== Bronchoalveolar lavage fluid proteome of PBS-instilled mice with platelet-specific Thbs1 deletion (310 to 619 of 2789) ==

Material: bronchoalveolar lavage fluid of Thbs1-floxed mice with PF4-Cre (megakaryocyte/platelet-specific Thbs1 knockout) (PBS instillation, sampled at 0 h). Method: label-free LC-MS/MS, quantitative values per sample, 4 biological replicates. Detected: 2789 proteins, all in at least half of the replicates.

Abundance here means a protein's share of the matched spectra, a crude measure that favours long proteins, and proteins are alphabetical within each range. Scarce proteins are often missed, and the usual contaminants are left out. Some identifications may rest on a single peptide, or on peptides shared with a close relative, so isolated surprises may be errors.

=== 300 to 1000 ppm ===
- A2ml1 Alpha-2-macroglobulin-like protein 1 [Q3UU35]
- Aars1 Alanine--tRNA ligase, cytoplasmic [Q8BGQ7]
- Abce1 ATP-binding cassette sub-family E member 1 [P61222]
- Acaa2 3-ketoacyl-CoA thiolase, mitochondrial [Q8BWT1]
- Acat1 Acetyl-CoA acetyltransferase, mitochondrial [Q8QZT1]
- Acat2 Acetyl-CoA acetyltransferase, cytosolic [Q8CAY6]
- Acsf2 Medium-chain acyl-CoA ligase ACSF2, mitochondrial [Q8VCW8]
- Acss1 Acetyl-coenzyme A synthetase 2-like, mitochondrial [Q99NB1]
- Actr2 Actin-related protein 2 [P61161]
- Adh1 Alcohol dehydrogenase 1 [P00329]
- Adh5 Alcohol dehydrogenase class-3 [P28474]
- Adipoq Adiponectin [Q60994]
- Adss2 Adenylosuccinate synthetase isozyme 2 [P46664]
- Ahcyl1 S-adenosylhomocysteine hydrolase-like protein 1 [Q80SW1]
- Ahcyl2 Putative adenosylhomocysteinase 3 [Q68FL4]
- Ahsa1 Activator of 90 kDa heat shock protein ATPase homolog 1 [Q8BK64]
- Ak1 Adenylate kinase isoenzyme 1 [Q9R0Y5]
- Akr1b8 Aldose reductase-related protein 2 [P45377]
- Akr1c13 Aldo-keto reductase family 1 member C13 [Q8VC28]
- Akr1c18 Aldo-keto reductase family 1 member C18 [Q8K023]
- Akr1e2 1,5-anhydro-D-fructose reductase [Q9DCT1]
- Alad Delta-aminolevulinic acid dehydratase [P10518]
- Aldh1l1 Cytosolic 10-formyltetrahydrofolate dehydrogenase [Q8R0Y6]
- Aldh6a1 Methylmalonate-semialdehyde/malonate-semialdehyde dehydrogenase [acylating], mitochondrial [Q9EQ20]
- Aldh7a1 Alpha-aminoadipic semialdehyde dehydrogenase [Q9DBF1]
- Aldh9a1 4-trimethylaminobutyraldehyde dehydrogenase [Q9JLJ2]
- Anp32a Acidic leucine-rich nuclear phosphoprotein 32 family member A [O35381]
- Aox1 Aldehyde oxidase 1 [O54754]
- Apeh Acylamino-acid-releasing enzyme [Q8R146]
- Apoe Apolipoprotein E [P08226]
- Arf3 ADP-ribosylation factor 3 [P61205]
- Arhgap1 Rho GTPase-activating protein 1 [Q5FWK3]
- Arpc1b Actin-related protein 2/3 complex subunit 1B [Q9WV32]
- Asl Argininosuccinate lyase [Q91YI0]
- Atp1a1 Sodium/potassium-transporting ATPase subunit alpha-1 [Q8VDN2]
- Atp2a2 Sarcoplasmic/endoplasmic reticulum calcium ATPase 2 [O55143]
- Atp6v1b2 V-type proton ATPase subunit B, brain isoform [P62814]
- Azgp1 Zinc-alpha-2-glycoprotein [Q64726]
- Bcam Basal cell adhesion molecule [Q9R069]
- Blvrb Flavin reductase (NADPH) [Q923D2]
- C2 Complement C2 [P21180]
- Ca2 Carbonic anhydrase 2 [P00920]
- Canx Calnexin [P35564]
- Capns1 Calpain small subunit 1 [O88456]
- Capza2 F-actin-capping protein subunit alpha-2 [P47754]
- Cast Calpastatin [P51125]
- Cbr3 Carbonyl reductase [NADPH] 3 [Q8K354]
- Cct2 T-complex protein 1 subunit beta [P80314]
- Cct6a T-complex protein 1 subunit zeta [P80317]
- Cct7 T-complex protein 1 subunit eta [P80313]
- Ckb Creatine kinase B-type [Q04447]
- Ckm Creatine kinase M-type [P07310]
- Clic1 Chloride intracellular channel protein 1 [Q9Z1Q5]
- Clic5 Chloride intracellular channel protein 5 [Q8BXK9]
- Clic6 Chloride intracellular channel protein 6 [Q8BHB9]
- Clip1 CAP-Gly domain-containing linker protein 1 [Q922J3]
- Cmpk1 UMP-CMP kinase [Q9DBP5]
- Copb1 Coatomer subunit beta [Q9JIF7]
- Copb2 Coatomer subunit beta' [O55029]
- Coro1a Coronin-1A [O89053]
- Coro1c Coronin-1C [Q9WUM4]
- Cotl1 Coactosin-like protein [Q9CQI6]
- Cpne3 Copine-3 [Q8BT60]
- Crip2 Cysteine-rich protein 2 [Q9DCT8]
- Csad Cysteine sulfinic acid decarboxylase [Q9DBE0]
- Csrp1 Cysteine and glycine-rich protein 1 [P97315]
- Ctsc Dipeptidyl peptidase 1 [P97821]
- Ctsd Cathepsin D [P18242]
- Ctsz Cathepsin Z [Q9WUU7]
- Cttn Src substrate cortactin [Q60598]
- Cyp2b10 Cytochrome P450 2B10 [P12791]
- Cyrib CYFIP-related Rac1 interactor B [Q921M7]
- Dctn1 Dynactin subunit 1 [O08788]
- Ddb1 DNA damage-binding protein 1 [Q3U1J4]
- Ddt D-dopachrome decarboxylase [O35215]
- Ddx21 Nucleolar RNA helicase 2 [Q9JIK5]
- Diaph1 Protein diaphanous homolog 1 [O08808]
- Dnm2 Dynamin-2 [P39054]
- Dpp3 Dipeptidyl peptidase 3 [Q99KK7]
- Dpysl3 Dihydropyrimidinase-related protein 3 [Q62188]
- Eef1a2 Elongation factor 1-alpha 2 [P62631]
- Eef1d Elongation factor 1-delta [P57776]
- Eef1g Elongation factor 1-gamma [Q9D8N0]
- Eif3a Eukaryotic translation initiation factor 3 subunit A [P23116]
- Eif3b Eukaryotic translation initiation factor 3 subunit B [Q8JZQ9]
- Eif4a2 Eukaryotic initiation factor 4A-II [P10630]
- Eif4h Eukaryotic translation initiation factor 4H [Q9WUK2]
- Eif5a Eukaryotic translation initiation factor 5A-1 [P63242]
- Eprs1 Bifunctional glutamate/proline--tRNA ligase [Q8CGC7]
- Eps8l2 Epidermal growth factor receptor kinase substrate 8-like protein 2 [Q99K30]
- Esd S-formylglutathione hydrolase [Q9R0P3]
- Etfb Electron transfer flavoprotein subunit beta [Q9DCW4]
- F12 Coagulation factor XII [Q80YC5]
- Flnb Filamin-B [Q80X90]
- Fmo2 Dimethylaniline monooxygenase [N-oxide-forming] 2 [Q8K2I3]
- Ganab Neutral alpha-glucosidase AB [Q8BHN3]
- Gars1 Glycine--tRNA ligase [Q9CZD3]
- Gart Trifunctional purine biosynthetic protein adenosine-3 [Q64737]
- Gda Guanine deaminase [Q9R111]
- Gfpt1 Glutamine--fructose-6-phosphate aminotransferase [isomerizing] 1 [P47856]
- Glud1 Glutamate dehydrogenase 1, mitochondrial [P26443]
- Glul Glutamine synthetase [P15105]
- Got1 Aspartate aminotransferase, cytoplasmic [P05201]
- Got2 Aspartate aminotransferase, mitochondrial [P05202]
- Gpd1 Glycerol-3-phosphate dehydrogenase [NAD(+)], cytoplasmic [P13707]
- Gpt Alanine aminotransferase 1 [Q8QZR5]
- Gpx3 Glutathione peroxidase 3 [P46412]
- Gpx4 Phospholipid hydroperoxide glutathione peroxidase GPX4 [O70325]
- Gsr Glutathione reductase, mitochondrial [P47791]
- Gss Glutathione synthetase [P51855]
- Gstm5 Glutathione S-transferase Mu 5 [P48774]
- H2-Q10 H-2 class I histocompatibility antigen, Q10 alpha chain [P01898]
- H4c1 Histone H4 [P62806]
- Hist2h2aa1 Histone H2A type 2-A [Q6GSS7]
- Hk1 Hexokinase-1 [P17710]
- Hnrnpa2b1 Heterogeneous nuclear ribonucleoproteins A2/B1 [O88569]
- Hnrnpa3 Heterogeneous nuclear ribonucleoprotein A3 [Q8BG05]
- Hnrnpk Heterogeneous nuclear ribonucleoprotein K [P61979]
- Hspa9 Stress-70 protein, mitochondrial [P38647]
- Ide Insulin-degrading enzyme [Q9JHR7]
- Ighm Immunoglobulin heavy constant mu [P01872]
- Iglc2 Ig lambda-2 chain C region [P01844]
- Il1rap Interleukin-1 receptor accessory protein [Q61730]
- Itih1 Inter-alpha-trypsin inhibitor heavy chain H1 [Q61702]
- Itih2 Inter-alpha-trypsin inhibitor heavy chain H2 [Q61703]
- Klkb1 Plasma kallikrein [P26262]
- Kpnb1 Importin subunit beta-1 [P70168]
- Lasp1 LIM and SH3 domain protein 1 [Q61792]
- Lgals3 Galectin-3 [P16110]
- Lifr Leukemia inhibitory factor receptor [P42703]
- Lpl Lipoprotein lipase [P11152]
- Lrp1 Prolow-density lipoprotein receptor-related protein 1 [Q91ZX7]
- Lum Lumican [P51885]
- Man2b1 Lysosomal alpha-mannosidase [O09159]
- Mapk3 Mitogen-activated protein kinase 3 [Q63844]
- Me1 NADP-dependent malic enzyme [P06801]
- Mgst1 Microsomal glutathione S-transferase 1 [Q91VS7]
- Mrc1 Macrophage mannose receptor 1 [Q61830]
- Mvp Major vault protein [Q9EQK5]
- Myl12b Myosin regulatory light chain 12B [Q3THE2]
- Myl6 Myosin light polypeptide 6 [Q60605]
- Myo1b Unconventional myosin-Ib [P46735]
- Myof Myoferlin [Q69ZN7]
- Napsa Napsin-A [O09043]
- Naxd ATP-dependent (S)-NAD(P)H-hydrate dehydratase [Q9CZ42]
- Naxe NAD(P)H-hydrate epimerase [Q8K4Z3]
- Ncl Nucleolin [P09405]
- Nebl LIM zinc-binding domain-containing Nebulette [Q9DC07]
- Nedd4 E3 ubiquitin-protein ligase NEDD4 [P46935]
- Nherf1 Na(+)/H(+) exchange regulatory cofactor NHE-RF1 [P70441]
- Niban2 Protein Niban 2 [Q8R1F1]
- Npc2 NPC intracellular cholesterol transporter 2 [Q9Z0J0]
- Nrdc Nardilysin [Q8BHG1]
- Nsfl1c NSFL1 cofactor p47 [Q9CZ44]
- Nt5e 5'-nucleotidase [Q61503]
- Nudc Nuclear migration protein nudC [O35685]
- Oat Ornithine aminotransferase, mitochondrial [P29758]
- Obp1a Odorant-binding protein 1a [Q9D3H2]
- Obp1b Odorant-binding protein 1b [A2AEP0]
- Ogdh 2-oxoglutarate dehydrogenase complex component E1 [Q60597]
- Ola1 Obg-like ATPase 1 [Q9CZ30]
- Oplah 5-oxoprolinase [Q8K010]
- Osbp Oxysterol-binding protein 1 [Q3B7Z2]
- Otub1 Ubiquitin thioesterase OTUB1 [Q7TQI3]
- P01747 Ig heavy chain V region 36-65
- P03987 Ig gamma-3 chain C region
- Pa2g4 Proliferation-associated protein 2G4 [P50580]
- Pacsin2 Protein kinase C and casein kinase substrate in neurons protein 2 [Q9WVE8]
- Paics Bifunctional phosphoribosylaminoimidazole carboxylase/phosphoribosylaminoimidazole succinocarboxamide synthetase [Q9DCL9]
- Park7 Parkinson disease protein 7 homolog [Q99LX0]
- Pcbp2 Poly(rC)-binding protein 2 [Q61990]
- Pdia4 Protein disulfide-isomerase A4 [P08003]
- Pdia6 Protein disulfide-isomerase A6 [Q922R8]
- Pdlim1 PDZ and LIM domain protein 1 [O70400]
- Pdxk Pyridoxal kinase [Q8K183]
- Pebp1 Phosphatidylethanolamine-binding protein 1 [P70296]
- Pfkl ATP-dependent 6-phosphofructokinase, liver type [P12382]
- Pfkp ATP-dependent 6-phosphofructokinase, platelet type [Q9WUA3]
- Pgam2 Phosphoglycerate mutase 2 [O70250]
- Pgm3 Phosphoacetylglucosamine mutase [Q9CYR6]
- Pgrmc1 Membrane-associated progesterone receptor component 1 [O55022]
- Pir Pirin [Q9D711]
- Pls1 Plastin-1 [Q3V0K9]
- Pon3 Serum paraoxonase/lactonase 3 [Q62087]
- Ppib Peptidyl-prolyl cis-trans isomerase B [P24369]
- Ppp1ca Serine/threonine-protein phosphatase PP1-alpha catalytic subunit [P62137]
- Ppp1cb Serine/threonine-protein phosphatase PP1-beta catalytic subunit [P62141]
- Ppp2r1a Serine/threonine-protein phosphatase 2A 65 kDa regulatory subunit A alpha isoform [Q76MZ3]
- Ppp3ca Protein phosphatase 3 catalytic subunit alpha [P63328]
- Prdx4 Peroxiredoxin-4 [O08807]
- Prdx5 Peroxiredoxin-5, mitochondrial [P99029]
- Prps1 Ribose-phosphate pyrophosphokinase 1 [Q9D7G0]
- Prps2 Ribose-phosphate pyrophosphokinase 2 [Q9CS42]
- Psma1 Proteasome subunit alpha type-1 [Q9R1P4]
- Psma4 Proteasome subunit alpha type-4 [Q9R1P0]
- Psma6 Proteasome subunit alpha type-6 [Q9QUM9]
- Psmb1 Proteasome subunit beta type-1 [O09061]
- Psmc2 26S proteasome regulatory subunit 7 [P46471]
- Psmd1 26S proteasome non-ATPase regulatory subunit 1 [Q3TXS7]
- Psmd11 26S proteasome non-ATPase regulatory subunit 11 [Q8BG32]
- Psmd2 26S proteasome non-ATPase regulatory subunit 2 [Q8VDM4]
- Psmd3 26S proteasome non-ATPase regulatory subunit 3 [P14685]
- Ptms Parathymosin [Q9D0J8]
- Ptpn11 Tyrosine-protein phosphatase non-receptor type 11 [P35235]
- Ptprf Receptor-type tyrosine-protein phosphatase F [A2A8L5]
- Pygm Glycogen phosphorylase, muscle form [Q9WUB3]
- Q91V76 Ester hydrolase C11orf54 homolog
- Rab14 Ras-related protein Rab-14 [Q91V41]
- Rab1b Ras-related protein Rab-1B [Q9D1G1]
- Rac2 Ras-related C3 botulinum toxin substrate 2 [Q05144]
- Rack1 Small ribosomal subunit protein RACK1 [P68040]
- Ran GTP-binding nuclear protein Ran [P62827]
- Rbbp9 Serine hydrolase RBBP9 [O88851]
- Reg3g Regenerating islet-derived protein 3-gamma [O09049]
- Rnase4 Ribonuclease 4 [Q9JJH1]
- Rpl4 Large ribosomal subunit protein uL4 [Q9D8E6]
- Rpl6 Large ribosomal subunit protein eL6 [P47911]
- Rpl7 Large ribosomal subunit protein uL30 [P14148]
- Rpl7a Large ribosomal subunit protein eL8 [P12970]
- Rpn1 Dolichyl-diphosphooligosaccharide--protein glycosyltransferase subunit 1 [Q91YQ5]
- Rps16 Small ribosomal subunit protein uS9 [P14131]
- Rps19 Small ribosomal subunit protein eS19 [Q9CZX8]
- Rps2 Small ribosomal subunit protein uS5 [P25444]
- Rps4x Small ribosomal subunit protein eS4 [P62702]
- Rps6ka3 Ribosomal protein S6 kinase alpha-3 [P18654]
- Rrbp1 Ribosome-binding protein 1 [Q99PL5]
- Samhd1 Deoxynucleoside triphosphate triphosphohydrolase SAMHD1 [Q60710]
- Sars1 Serine--tRNA ligase, cytoplasmic [P26638]
- Scgb1a1 Uteroglobin [Q06318]
- Scrn2 Secernin-2 [Q8VCA8]
- Sec14l2 SEC14-like protein 2 [Q99J08]
- Sec23b Protein transport protein Sec23B [Q9D662]
- Sec31a Protein transport protein Sec31A [Q3UPL0]
- Septin7 Septin-7 [O55131]
- Serbp1 SERPINE1 mRNA-binding protein 1 [Q9CY58]
- Serpina6 Corticosteroid-binding globulin [Q06770]
- Serpinb1a Leukocyte elastase inhibitor A [Q9D154]
- Serpinf1 Pigment epithelium-derived factor [P97298]
- Sftpb Pulmonary surfactant-associated protein B [P50405]
- Slc25a5 ADP/ATP translocase 2 [P51881]
- Slk STE20-like serine/threonine-protein kinase [O54988]
- Snd1 Staphylococcal nuclease domain-containing protein 1 [Q78PY7]
- Sod3 Extracellular superoxide dismutase [Cu-Zn] [O09164]
- sp.HBA.HUMAN.
- Spr Sepiapterin reductase [Q64105]
- Sptbn1 Spectrin beta chain, non-erythrocytic 1 [Q62261]
- Sri Sorcin [Q6P069]
- Stat3 Signal transducer and activator of transcription 3 [P42227]
- Swap70 Switch-associated protein 70 [Q6A028]
- Tagln Transgelin [P37804]
- Tars1 Threonine--tRNA ligase 1, cytoplasmic [Q9D0R2]
- Tgfbi Transforming growth factor-beta-induced protein ig-h3 [P82198]
- Tnks1bp1 182 kDa tankyrase-1-binding protein [P58871]
- Tpm1 Tropomyosin alpha-1 chain [P58771]
- Tpm3 Tropomyosin alpha-3 chain [P21107]
- Tpp2 Tripeptidyl-peptidase 2 [Q64514]
- Tpt1 Translationally-controlled tumor protein [P63028]
- Tst Thiosulfate sulfurtransferase [P52196]
- Tuba8 Tubulin alpha-8 chain [Q9JJZ2]
- Txnrd1 Thioredoxin reductase 1, cytoplasmic [Q9JMH6]
- Uap1l1 UDP-N-acetylhexosamine pyrophosphorylase-like protein 1 [Q3TW96]
- Ube2v2 Ubiquitin-conjugating enzyme E2 variant 2 [Q9D2M8]
- Ubr4 E3 ubiquitin-protein ligase UBR4 [A2AN08]
- Usp14 Ubiquitin carboxyl-terminal hydrolase 14 [Q9JMA1]
- Usp9x Ubiquitin carboxyl-terminal hydrolase 9X [P70398]
- Vasp Vasodilator-stimulated phosphoprotein [P70460]
- Vdac2 Non-selective voltage-gated ion channel VDAC2 [Q60930]
- Vps35 Vacuolar protein sorting-associated protein 35 [Q9EQH3]
- Vtn Vitronectin [P29788]
- Xdh Xanthine dehydrogenase/oxidase [Q00519]
- Xpo1 Exportin-1 [Q6P5F9]
- Yars1 Tyrosine--tRNA ligase, cytoplasmic [Q91WQ3]

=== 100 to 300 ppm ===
- Abhd14b Putative protein-lysine deacylase ABHD14B [Q8VCR7]
- Ace Angiotensin-converting enzyme [P09470]
- Acot7 Cytosolic acyl coenzyme A thioester hydrolase [Q91V12]
- Aldh3b1 Aldehyde dehydrogenase family 3 member B1 [Q80VQ0]
- Cdc37 Hsp90 co-chaperone Cdc37 [Q61081]
- Cpm Carboxypeptidase M [Q80V42]
- Cpne1 Copine-1 [Q8C166]
- Cse1l Exportin-2 [Q9ERK4]
- Dbnl Drebrin-like protein [Q62418]
- Ddx3x ATP-dependent RNA helicase DDX3X [Q62167]
- Ddx5 Probable ATP-dependent RNA helicase DDX5 [Q61656]
- Dpp4 Dipeptidyl peptidase 4 [P28843]
- Fabp4 Fatty acid-binding protein, adipocyte [P04117]
- Glo1 Lactoylglutathione lyase [Q9CPU0]
- Gnb1 Guanine nucleotide-binding protein G(I)/G(S)/G(T) subunit beta-1 [P62874]
- Hadha Trifunctional enzyme subunit alpha, mitochondrial [Q8BMS1]
- Hars1 Histidine--tRNA ligase, cytoplasmic [Q61035]
- Huwe1 E3 ubiquitin-protein ligase HUWE1 [Q7TMY8]
- Impa1 Inositol monophosphatase 1 [O55023]
- Lgals3bp Galectin-3-binding protein [Q07797]
- Mki67 Proliferation marker protein Ki-67 [E9PVX6]
- Mup20 Major urinary protein 20 [Q5FW60]
- Niban1 Protein Niban 1 [Q3UW53]
- Pfn2 Profilin-2 [Q9JJV2]
- Phb2 Prohibitin-2 [O35129]
- Ppp2ca Serine/threonine-protein phosphatase 2A catalytic subunit alpha isoform [P63330]
- Psma3 Proteasome subunit alpha type-3 [O70435]
- Psmd12 26S proteasome non-ATPase regulatory subunit 12 [Q9D8W5]
- Psme1 Proteasome activator complex subunit 1 [P97371]
- Rab8a Ras-related protein Rab-8A [P55258]
- Rap1b Ras-related protein Rap-1b [Q99JI6]
- Rpl24 Large ribosomal subunit protein eL24 [Q8BP67]
- Rps14 Small ribosomal subunit protein uS11 [P62264]
- Sacm1l Phosphatidylinositol-3-phosphatase SAC1 [Q9EP69]
- Slc4a1 Band 3 anion transport protein [P04919]
- Snx5 Sorting nexin-5 [Q9D8U8]
- Sord Sorbitol dehydrogenase [Q64442]
- Ugp2 UTP--glucose-1-phosphate uridylyltransferase [Q91ZJ5]